VAMP2 (Vesicle associated membrane protein 2) in Sus scrofa

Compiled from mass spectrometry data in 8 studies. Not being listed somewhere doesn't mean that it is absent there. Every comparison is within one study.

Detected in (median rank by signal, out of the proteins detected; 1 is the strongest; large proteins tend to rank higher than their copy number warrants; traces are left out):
pituitary gland — rank 450 of 6400 (1 study)
caudate nucleus — rank 560 of 5100 (1 study)
pancreatic ductal organoids — rank 900 of 8300 (1 study)
cerebral cortex — rank 800 of 4600 (1 study)
pancreas — rank 1400 of 6500 (2 studies, 750 to 2100)
longissimus dorsi muscle — rank 1700 of 5100 (1 study)
skeletal muscle — rank 1600 of 3000 (1 study)

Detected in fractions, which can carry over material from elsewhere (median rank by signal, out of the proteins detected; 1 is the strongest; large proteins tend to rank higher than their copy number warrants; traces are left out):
gastric parietal cells, tubulovesicles — rank 260 of 2400 (1 study)

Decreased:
6 months vs 0 months old, large-body Lijiang pigs [longissimus dorsi muscle of large-body Lijiang pigs]: 1.6-fold (n=3)